**Ellagic acid**

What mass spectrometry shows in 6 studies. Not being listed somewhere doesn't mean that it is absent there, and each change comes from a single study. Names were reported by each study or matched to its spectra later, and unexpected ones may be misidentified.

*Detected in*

• plant tissue (Bergenia purpurascens); 1 study
• several tissues (Callistemon rigidus); 1 study
• plant tissue (Camellia sinensis); 1 study
• plant tissue (Cercis glabra); 1 study
• fruit (Fragaria x ananassa); 1 study
• plant tissue (Indigofera bungeana); 1 study
• liver (Macaca fascicularis); 1 study
• blood serum (Macaca fascicularis); 1 study
• hepatic portal vein serum (Macaca fascicularis); 1 study
• old leaf (Malus domestica); 1 study
• young leaf (Malus domestica); 1 study
• old leaf (Malus domestica x Pyrus communis); 1 study
• young leaf (Malus domestica x Pyrus communis); 1 study
• plant tissue (Morella rubra); 1 study
• several tissues (Nyssa sinensis); 1 study
• plant tissue (Persicaria chinensis); 1 study
• fruit (Psidium guajava); 1 study
• several tissues (Punica granatum); 1 study
• old leaf (Pyrus communis); 1 study
• young leaf (Pyrus communis); 1 study
• plant tissue (Quercus aliena); 1 study
• plant tissue (Rosa multiflora); 1 study
• plant tissue (Stachyurus yunnanensis); 1 study
• mixed tissues (Syzygium hancei); 1 study
• mixed tissues (Toxicodendron succedaneum); 1 study
• plant tissue (Triadica sebifera); 1 study
• plant tissue (Vernicia fordii); 1 study
• strawberry jam (food metagenome); 1 study